SPTLC1 – Serine palmitoyltransferase 1 in Bos taurus

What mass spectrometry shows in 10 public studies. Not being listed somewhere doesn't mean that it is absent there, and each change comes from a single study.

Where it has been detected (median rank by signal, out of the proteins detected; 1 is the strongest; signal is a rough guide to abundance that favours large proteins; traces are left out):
myoblasts; #1100 of 4800 (1 study)
kidney; #1500 of 5200 (1 study)
rumen epithelium; #1200 of 3000 (1 study)
granulosa cells; #1500 of 4100 (1 study)
endometrial epithelial cells; #980 of 1700 (1 study)
MDBK cells; #1500 of 3100 (1 study)
peripheral blood lymphocytes; #1200 of 1900 (1 study)
MDBK cells (Bos taurus with Caprine alphaherpesvirus 1); #1600 of 3100 (1 study)
soft palate epithelial cells (Bos taurus with Foot-and-mouth disease virus); #1500 of 2400 (1 study)
blastocyst; #1500 of 2300 (1 study)
anterior pituitary; #2300 of 3800 (1 study)